## Neurospora crassa NCU08956 (MSP domain-containing protein)

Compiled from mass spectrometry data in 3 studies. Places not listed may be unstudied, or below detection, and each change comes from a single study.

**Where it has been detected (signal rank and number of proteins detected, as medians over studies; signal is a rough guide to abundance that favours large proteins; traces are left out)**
- conidia [no. 720 of 3600 (1 study)]
- cultured cells [no. 850 of 3200 (2 studies, 660 to 1000)]
- mycelium [no. 970 of 3600 (1 study)]